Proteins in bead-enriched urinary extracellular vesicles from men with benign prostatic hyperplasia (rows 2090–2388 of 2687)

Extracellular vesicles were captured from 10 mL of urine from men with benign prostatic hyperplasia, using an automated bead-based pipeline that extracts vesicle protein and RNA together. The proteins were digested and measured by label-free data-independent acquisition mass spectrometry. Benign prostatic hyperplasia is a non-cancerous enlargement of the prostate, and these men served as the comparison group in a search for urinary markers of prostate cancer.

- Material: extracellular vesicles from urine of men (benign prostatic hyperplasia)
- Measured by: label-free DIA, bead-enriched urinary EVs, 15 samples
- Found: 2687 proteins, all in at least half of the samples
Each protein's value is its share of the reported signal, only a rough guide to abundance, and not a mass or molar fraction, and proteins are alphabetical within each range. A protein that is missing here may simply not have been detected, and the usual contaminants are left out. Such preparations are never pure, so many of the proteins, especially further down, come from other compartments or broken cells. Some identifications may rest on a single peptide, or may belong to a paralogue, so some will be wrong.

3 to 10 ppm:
symbol,protein_name,annotated_in
ACAA2,"3-ketoacyl-CoA thiolase, mitochondrial",mitochondrion
ACMSD,2-amino-3-carboxymuconate-6-semialdehyde decarboxylase,
AGR2,Anterior gradient protein 2 homolog,secreted and endoplasmic reticulum
AKR1C2,Aldo-keto reductase family 1 member C2,cytoplasm and cytosol
ALDH16A1,Aldehyde dehydrogenase family 16 member A1,
AMIGO2,Amphoterin-induced protein 2,cell membrane and nucleus
AOAH,Acyloxyacyl hydrolase,secreted and cytoplasmic vesicle
AP1B1,AP-1 complex subunit beta-1,Golgi and cytoplasmic vesicle
AP1M2,AP-1 complex subunit mu-2,Golgi and cytoplasmic vesicle
APEX1,DNA repair nuclease/redox regulator APEX1,nucleus and nucleolus
APMAP,Adipocyte plasma membrane-associated protein,membrane
APOF,Apolipoprotein F,secreted
ARG1,Arginase-1,cytoplasm and cytoplasmic granule
ARHGEF10L,Rho guanine nucleotide exchange factor 10-like protein,cytoplasm
ARL13B,ADP-ribosylation factor-like protein 13B,cell projection and cilium membrane
ARSK,Arylsulfatase K,secreted and lysosome
ATF6,Cyclic AMP-dependent transcription factor ATF-6 alpha,endoplasmic reticulum and Golgi
ATP1A2,Sodium/potassium-transporting ATPase subunit alpha-2,membrane and cell membrane
ATP1B3,Sodium/potassium-transporting ATPase subunit beta-3,apical cell membrane and basolateral cell membrane
ATP5PD,"ATP synthase peripheral stalk subunit d, mitochondrial",mitochondrion
BAG3,BAG family molecular chaperone regulator 3,nucleus and cytoplasm
BPGM,Bisphosphoglycerate mutase,
CA3,Carbonic anhydrase 3,cytoplasm
CACHD1,VWFA and cache domain-containing protein 1,membrane
CACYBP,Calcyclin-binding protein,nucleus and cytoplasm
CALD1,Caldesmon,cytoplasm and cytoskeleton
CCDC126,Coiled-coil domain-containing protein 126,secreted
CCN3,CCN family member 3,secreted and cytoplasm
CD1D,Antigen-presenting glycoprotein CD1d,cell membrane and basolateral cell membrane
CEACAM8,Cell adhesion molecule CEACAM8,cell membrane and cell surface
CELSR2,Cadherin EGF LAG seven-pass G-type receptor 2,cell membrane
CGA,Glycoprotein hormones alpha chain,secreted
CHMP4A,Charged multivesicular body protein 4a,cytoplasmic vesicle membrane and late endosome membrane
CHMP6,Charged multivesicular body protein 6,endomembrane system and endosome membrane
CISD1,CDGSH iron-sulfur domain-containing protein 1,mitochondrion
CLCA4,Calcium-activated chloride channel regulator 4,cell membrane and apical cell membrane
CLSTN3,Calsyntenin-3,postsynaptic cell membrane and endoplasmic reticulum
CLTA,Clathrin light chain A,cytoplasmic vesicle membrane and membrane
CLTCL1,Clathrin heavy chain 2,cytoplasmic vesicle membrane and membrane
COASY,Bifunctional coenzyme A synthase,cytoplasm and mitochondrion
COL5A1,Collagen alpha-1(V) chain,secreted and extracellular space
COL8A1,Collagen alpha-1(VIII) chain,secreted and extracellular space
COL9A2,Collagen alpha-2(IX) chain,secreted and extracellular space
COPG1,Coatomer subunit gamma-1,cytoplasm and Golgi
COPS4,COP9 signalosome complex subunit 4,cytoplasm and nucleus
COX6B1,Cytochrome c oxidase subunit 6B1,mitochondrion
CPNE9,Copine-9,
CPZ,Carboxypeptidase Z,secreted and extracellular space
CRELD1,Protein disulfide isomerase CRELD1,membrane
CRKL,Crk-like protein,
CS,"Citrate synthase, mitochondrial",mitochondrion
CSRP1,Cysteine and glycine-rich protein 1,nucleus
CST5,Cystatin-D,secreted
CTNNA1,Catenin alpha-1,cytoplasm and cytoskeleton
CTSE,Cathepsin E,endosome
CXADR,Coxsackievirus and adenovirus receptor,cell membrane and basolateral cell membrane
CXCL16,C-X-C motif chemokine 16,cell membrane and secreted
CYFIP1,Cytoplasmic FMR1-interacting protein 1,cytoplasm and perinuclear region
CYTL1,Cytokine-like protein 1,secreted
DERA,Deoxyribose-phosphate aldolase,cytoplasm and cytoplasmic granule
DHRS2,"Dehydrogenase/reductase SDR family member 2, mitochondrial",mitochondrion and nucleus
DLD,"Dihydrolipoyl dehydrogenase, mitochondrial",mitochondrion and nucleus
DNAJA2,DnaJ homolog subfamily A member 2,membrane
DNAJC3,DnaJ homolog subfamily C member 3,endoplasmic reticulum
DNM2,Dynamin-2,cytoplasm and cytoskeleton
DNPEP,Aspartyl aminopeptidase,cytoplasm
DPYSL2,Dihydropyrimidinase-related protein 2,cytoplasm and cytosol
DUSP3,Dual specificity protein phosphatase 3,nucleus and cytoplasm
DYNC1I2,Cytoplasmic dynein 1 intermediate chain 2,cytoplasm and cytoskeleton
DYNLRB1,Dynein light chain roadblock-type 1,cytoplasm and cytoskeleton
ECHS1,"Enoyl-CoA hydratase, mitochondrial",mitochondrion
EFNA4,Ephrin-A4,cell membrane and secreted
EFNA5,Ephrin-A5,cell membrane and membrane
EGFR,Epidermal growth factor receptor,cell membrane and endoplasmic reticulum
EIF2S1,Eukaryotic translation initiation factor 2 subunit 1,cytoplasm and stress granule
EIF2S3,Eukaryotic translation initiation factor 2 subunit 3,cytoplasm and cytosol
EIF4H,Eukaryotic translation initiation factor 4H,cytoplasm and perinuclear region
ENOSF1,Mitochondrial enolase superfamily member 1,mitochondrion
EPHA10,Ephrin type-A receptor 10,cell membrane and secreted
ERAP2,Endoplasmic reticulum aminopeptidase 2,endoplasmic reticulum
ERBB3,Receptor tyrosine-protein kinase erbB-3,cell membrane and secreted
ERH,Enhancer of rudimentary homolog,nucleus
ERO1A,ERO1-like protein alpha,endoplasmic reticulum and Golgi
ERVMER34-1,Endogenous retroviral envelope protein HEMO,cell membrane and secreted
ETFB,Electron transfer flavoprotein subunit beta,mitochondrion
EVPL,Envoplakin,cell junction and desmosome
F13B,Coagulation factor XIII B chain,secreted
F5,Coagulation factor V,secreted
FABP7,"Fatty acid-binding protein, brain",cytoplasm
FAM177A1,Protein FAM177A1,
FAM20C,Extracellular serine/threonine protein kinase FAM20C,Golgi and secreted
FAM3D,Protein FAM3D,secreted
FGL1,Fibrinogen-like protein 1,secreted
FH,"Fumarate hydratase, mitochondrial",mitochondrion and cytoplasm
FZD7/FZD2,Frizzled-7,cell membrane and endosome membrane
GALK2,N-acetylgalactosamine kinase,
GALNT1,Polypeptide N-acetylgalactosaminyltransferase 1,Golgi and secreted
GALNT10,Polypeptide N-acetylgalactosaminyltransferase 10,Golgi
GALNT3,Polypeptide N-acetylgalactosaminyltransferase 3,Golgi
GARS1,Glycine--tRNA ligase,cytoplasm and cell projection
GATD3,"Glutamine amidotransferase-like class 1 domain-containing protein 3, mitochondrial",mitochondrion
GCSH,"Glycine cleavage system H protein, mitochondrial",mitochondrion
GFPT1,Glutamine--fructose-6-phosphate aminotransferase [isomerizing] 1,
GGCT,Gamma-glutamylcyclotransferase,
GLDN,Gliomedin,cell membrane and cell projection
GLUD1,"Glutamate dehydrogenase 1, mitochondrial",mitochondrion and endoplasmic reticulum
GMPPB,Mannose-1-phosphate guanylyltransferase catalytic subunit beta,cytoplasm
GNPNAT1,Glucosamine 6-phosphate N-acetyltransferase,Golgi and endosome membrane
GOLM2,Protein GOLM2,membrane
GPA33,Cell surface A33 antigen,membrane
GPM6A,Neuronal membrane glycoprotein M6-a,cell membrane and cell projection
GSTM4,Glutathione S-transferase Mu 4,cytoplasm
GUCA2B,Guanylate cyclase activator 2B,secreted
H2BC20P/H2BC19P,Putative histone H2B type 2-C,nucleus and chromosome
HADH,"Hydroxyacyl-coenzyme A dehydrogenase, mitochondrial",mitochondrion
HARS1,"Histidine--tRNA ligase, cytoplasmic",cytoplasm
HBM,Hemoglobin subunit mu,
HDDC2,5'-deoxynucleotidase HDDC2,
HDHD2,Haloacid dehalogenase-like hydrolase domain-containing protein 2,
HEPACAM2,HEPACAM family member 2,Golgi and cytoplasm
HMGB1,High mobility group protein B1,nucleus and chromosome
HNRNPA1L3/HNRNPA1,Heterogeneous nuclear ribonucleoprotein A1-like 3,
HSD17B14,L-fucose dehydrogenase,cytoplasm
HSP90AB2P,Putative heat shock protein HSP 90-beta 2,cytoplasm
HSPA9,"Stress-70 protein, mitochondrial",mitochondrion and nucleus
IDE,Insulin-degrading enzyme,cytoplasm and cytosol
IDI1,Isopentenyl-diphosphate Delta-isomerase 1,peroxisome
IDS,Iduronate 2-sulfatase,lysosome
IGHV1-24,Immunoglobulin heavy variable 1-24,secreted and cell membrane
IGHV2-26,Immunoglobulin heavy variable 2-26,secreted and cell membrane
IGHV3-20,Immunoglobulin heavy variable 3-20,secreted and cell membrane
IGHV3-23,Immunoglobulin heavy variable 3-23,secreted and cell membrane
IL2RA,Interleukin-2 receptor subunit alpha,membrane
INPP5F,Phosphatidylinositide phosphatase SAC2,membrane and clathrin-coated pit
ITGB5,Integrin beta-5,cell membrane
ITM2C,Integral membrane protein 2C,lysosome and cell membrane
IVL,Involucrin,cytoplasm
JAML,Junctional adhesion molecule-like,cell membrane and cell junction
KLK13,Kallikrein-13,secreted
KLK6,Kallikrein-6,secreted and nucleus
KRAS,GTPase KRas,cell membrane and endomembrane system
LACTB2,Endoribonuclease LACTB2,mitochondrion
LAMA2,Laminin subunit alpha-2,secreted and extracellular space
LECT2,Leukocyte cell-derived chemotaxin-2,cytoplasm and secreted
LMNB1,Lamin-B1,nucleus
LRPAP1,Alpha-2-macroglobulin receptor-associated protein,rough endoplasmic reticulum lumen and endoplasmic reticulum
LYNX1,Ly-6/neurotoxin-like protein 1,cell membrane and cell projection
MANF,Mesencephalic astrocyte-derived neurotrophic factor,secreted and endoplasmic reticulum
MAP2K1,Dual specificity mitogen-activated protein kinase kinase 1,cytoplasm and cytoskeleton
MATN2,Matrilin-2,secreted
MBL2,Mannose-binding protein C,secreted
MFAP4,Microfibril-associated glycoprotein 4,secreted and extracellular space
MFAP5,Microfibrillar-associated protein 5,secreted and extracellular space
MMP3,Stromelysin-1,secreted and extracellular space
MOXD1,DBH-like monooxygenase protein 1,endoplasmic reticulum
MRC2,C-type mannose receptor 2,membrane
MRI1,Methylthioribose-1-phosphate isomerase,nucleus and cytoplasm
MTAP,S-methyl-5'-thioadenosine phosphorylase,cytoplasm and nucleus
MVB12B,Multivesicular body subunit 12B,endosome and late endosome membrane
MYLK3/MYLK4/MYLK2,Myosin light chain kinase 3,cytoplasm
MYO15B,Unconventional myosin-XVB,cytoplasm
MYO6,Unconventional myosin-VI,Golgi and nucleus
MYOF,Myoferlin,cell membrane and nucleus
NAALAD2,N-acetylated-alpha-linked acidic dipeptidase 2,cell membrane
NANS,N-acetylneuraminate-9-phosphate synthase,
NAXD,ATP-dependent (S)-NAD(P)H-hydrate dehydratase,mitochondrion
NHLRC2,NHL repeat-containing protein 2,cytoplasm and cytosol
NSF,Vesicle-fusing ATPase,cytoplasm
NT5C2,Cytosolic purine 5'-nucleotidase,cytoplasm and cytosol
NT5DC1,5'-nucleotidase domain-containing protein 1,
PCDH17,Protocadherin-17,cell membrane
PCDHA4,Protocadherin alpha-4,cell membrane
PCDHGC5,Protocadherin gamma-C5,cell membrane
PF4,Platelet factor 4,secreted
PGAP6,Post-GPI attachment to proteins factor 6,cell membrane and lysosome
PGCKA1,PDCD10 and GCKIII kinases-associated protein 1,cell membrane
PGM3,Phosphoacetylglucosamine mutase,
PHYHD1,Phytanoyl-CoA dioxygenase domain-containing protein 1,
PIP4K2C,Phosphatidylinositol 5-phosphate 4-kinase type-2 gamma,endoplasmic reticulum and cytoplasm
PITPNB,Phosphatidylinositol transfer protein beta isoform,Golgi and endoplasmic reticulum
PKHD1,Fibrocystin,cell membrane and cytoplasm
PLA2G7,Platelet-activating factor acetylhydrolase,secreted and extracellular space
PLA2R1,Secretory phospholipase A2 receptor,cell membrane and secreted
PLEC,Plectin,cytoplasm and cytoskeleton
PLEKHB1,Pleckstrin homology domain-containing family B member 1,membrane and cytoplasm
PLOD2,"Procollagen-lysine,2-oxoglutarate 5-dioxygenase 2",rough endoplasmic reticulum membrane
PPL,Periplakin,cell junction and desmosome
PPP1CA,Serine/threonine-protein phosphatase PP1-alpha catalytic subunit,cytoplasm and nucleus
PPP3R1,Calcineurin subunit B type 1,cytoplasm and cytosol
PREP,Prolyl endopeptidase,cytoplasm
PRKAR1A,cAMP-dependent protein kinase type I-alpha regulatory subunit,cell membrane
PRKCA,Protein kinase C alpha type,cytoplasm and cell membrane
PRMT5,Protein arginine N-methyltransferase 5,cytoplasm and nucleus
PRSS22,Brain-specific serine protease 4,secreted
PRTG,Protogenin,membrane
PSMB8,Proteasome subunit beta type-8,cytoplasm and nucleus
PSMC2,26S proteasome regulatory subunit 7,cytoplasm
PSMC5,26S proteasome regulatory subunit 8,cytoplasm and nucleus
PSMD1,26S proteasome non-ATPase regulatory subunit 1,
PSMD11,26S proteasome non-ATPase regulatory subunit 11,nucleus and cytoplasm
PSMD13,26S proteasome non-ATPase regulatory subunit 13,
PSMD2,26S proteasome non-ATPase regulatory subunit 2,
PSMD4,26S proteasome non-ATPase regulatory subunit 4,
PSMD6,26S proteasome non-ATPase regulatory subunit 6,
PSMD8,26S proteasome non-ATPase regulatory subunit 8,
PTN,Pleiotrophin,secreted
PTPN11,Tyrosine-protein phosphatase non-receptor type 11,cytoplasm and nucleus
PTPN13,Tyrosine-protein phosphatase non-receptor type 13,cytoplasm and cytoskeleton
PUDP,Pseudouridine-5'-phosphatase,
PZP,Pregnancy zone protein,secreted
QNG1,Queuosine 5'-phosphate N-glycosylase/hydrolase,
RAB11FIP5,Rab11 family-interacting protein 5,cytoplasm and recycling endosome membrane
RABGGTA,Geranylgeranyl transferase type-2 subunit alpha,
RACK1,Small ribosomal subunit protein RACK1,cell membrane and cytoplasm
RAD23B,UV excision repair protein RAD23 homolog B,nucleus and cytoplasm
RALA,Ras-related protein Ral-A,cell membrane and cleavage furrow
RBP2,Retinol-binding protein 2,cytoplasm
REN,Renin,secreted and membrane
RHEB,GTP-binding protein Rheb,endomembrane system and lysosome
RNASE4,Ribonuclease 4,secreted
RPL12,Large ribosomal subunit protein uL11,cytoplasm
RPLP0,Large ribosomal subunit protein uL10,nucleus and cytoplasm
RPLP2,Large ribosomal subunit protein P2,
RPS18,Small ribosomal subunit protein uS13,cytoplasm
RPS3,Small ribosomal subunit protein uS3,cytoplasm and nucleus
RPS6KA1,Ribosomal protein S6 kinase alpha-1,nucleus and cytoplasm
RTCB,RNA-splicing ligase RtcB homolog,nucleus and cytoplasm
RUVBL1,RuvB-like 1,nucleus and nucleoplasm
RUVBL2,RuvB-like 2,nucleus and nucleoplasm
RXYLT1,Ribitol-5-phosphate xylosyltransferase 1,Golgi
S100A1,Protein S100-A1,cytoplasm and sarcoplasmic reticulum
S100A14,Protein S100-A14,cytoplasm
SEMA3C,Semaphorin-3C,secreted
SEPHS2,"Selenide, water dikinase 2",
SEPTIN2,Septin-2,cytoplasm and cytoskeleton
SERINC1,Serine incorporator 1,endoplasmic reticulum
SERPINA10,Protein Z-dependent protease inhibitor,secreted
SET,Protein SET,cytoplasm and cytosol
SH3BGRL,Adapter SH3BGRL,cytoplasm and cytosol
SIL1,Nucleotide exchange factor SIL1,endoplasmic reticulum
SIRPB2,Signal-regulatory protein beta-2,membrane
SLAMF8,SLAM family member 8,membrane
SLC11A2,Natural resistance-associated macrophage protein 2,early endosome membrane and apical cell membrane
SLC15A1,Solute carrier family 15 member 1,apical cell membrane
SLC26A4,Pendrin,cell membrane and apical cell membrane
SLC2A13,Proton myo-inositol cotransporter,cell membrane
SLC39A5,Zinc transporter ZIP5,basolateral cell membrane
SLC44A1,Choline transporter-like protein 1,cell membrane and mitochondrion
SLC4A1,Band 3 anion transport protein,cell membrane and basolateral cell membrane
SLC5A9,Sodium/glucose cotransporter 4,cell membrane
SLC7A8,Large neutral amino acids transporter small subunit 2,cell membrane and basolateral cell membrane
SLITRK3,SLIT and NTRK-like protein 3,membrane
SLK,STE20-like serine/threonine-protein kinase,cytoplasm
SNX12,Sorting nexin-12,membrane
SNX2,Sorting nexin-2,early endosome membrane and cell projection
SNX9,Sorting nexin-9,cytoplasmic vesicle membrane and cell membrane
SORCS2,VPS10 domain-containing receptor SorCS2,cell membrane and cell projection
SPAST,Spastin,membrane and endoplasmic reticulum
SPESP1,Sperm equatorial segment protein 1,cytoplasmic vesicle and secretory vesicle
SPRING1,SREBP regulating gene protein,Golgi
STAM,Signal transducing adapter molecule 1,cytoplasm and early endosome membrane
STAM2,Signal transducing adapter molecule 2,cytoplasm and early endosome membrane
STXBP2,Syntaxin-binding protein 2,
SYT1,Synaptotagmin-1,cytoplasmic vesicle and secretory vesicle membrane
TARS1,"Threonine--tRNA ligase 1, cytoplasmic",cytoplasm
TBC1D13,TBC1 domain family member 13,membrane and cytoplasm
TBC1D14,TBC1 domain family member 14,Golgi
TENM4,Teneurin-4,cell membrane and cell projection
TFF2,Trefoil factor 2,secreted
TJP2,Tight junction protein 2,cell junction and adherens junction
TMED4,Transmembrane emp24 domain-containing protein 4,endoplasmic reticulum
TPBGL,Trophoblast glycoprotein-like,membrane
TPM4,Tropomyosin alpha-4 chain,cytoplasm and cytoskeleton
TRIM47,E3 ubiquitin-protein ligase TRIM47,cytoplasm and nucleus
TRIP10,Cdc42-interacting protein 4,cytoplasm and cytoskeleton
TRPV5,Transient receptor potential cation channel subfamily V member 5,apical cell membrane
TSN,Translin,cytoplasm and nucleus
TSPAN7,Tetraspanin-7,membrane
TUFM,"Elongation factor Tu, mitochondrial",mitochondrion
TUT4,Terminal uridylyltransferase 4,nucleus and cytoplasm
TWF1,Twinfilin-1,cytoplasm and cytoskeleton
TWF2,Twinfilin-2,cytoplasm and cytoskeleton
TXNDC16,Thioredoxin domain-containing protein 16,secreted and endoplasmic reticulum
TXNRD1,"Thioredoxin reductase 1, cytoplasmic",cytoplasm and nucleus
UBE2K,Ubiquitin-conjugating enzyme E2 K,cytoplasm
UBQLN1,Ubiquilin-1,cytoplasm and nucleus
UCHL3,Ubiquitin carboxyl-terminal hydrolase isozyme L3,cytoplasm
UPK1B,Uroplakin-1b,membrane
URM1,Ubiquitin-related modifier 1,cytoplasm
UST,Uronyl 2-sulfotransferase,Golgi
VASP,Vasodilator-stimulated phosphoprotein,cytoplasm and cytoskeleton
VPS35,Vacuolar protein sorting-associated protein 35,cytoplasm and membrane
VSIG2,V-set and immunoglobulin domain-containing protein 2,membrane
VTI1B,Vesicle transport through interaction with t-SNAREs homolog 1B,early endosome membrane and late endosome membrane
WBP2,WW domain-binding protein 2,cytoplasm and nucleus
WDR77,Methylosome protein WDR77,nucleus and cytoplasm
XRCC6,X-ray repair cross-complementing protein 6,nucleus and chromosome
XYLB,Xylulose kinase,
YKT6,Synaptobrevin homolog YKT6,cytoplasm and cytosol